Title: VIT_14s0108g01320 – Phytocyanin domain-containing protein in Vitis vinifera

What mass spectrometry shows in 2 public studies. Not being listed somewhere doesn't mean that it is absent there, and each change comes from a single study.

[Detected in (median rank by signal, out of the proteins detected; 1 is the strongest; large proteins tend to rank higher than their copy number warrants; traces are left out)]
• leaf petiole [rank 910 of 3900 (1 study)]
• leaf petiole (Vitis vinifera with Grapevine red blotch virus) [rank 1300 of 4000 (1 study)]

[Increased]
• berry mesocarp of Niagara Rosada grapevine | veraison vs pre-veraison | 2.9× (n=3)
• berry mesocarp of Niagara Rosada grapevine | post-veraison vs pre-veraison | 12× (n=3)
• berry mesocarp of Niagara Rosada grapevine | post-veraison vs veraison | 4.4× (n=3)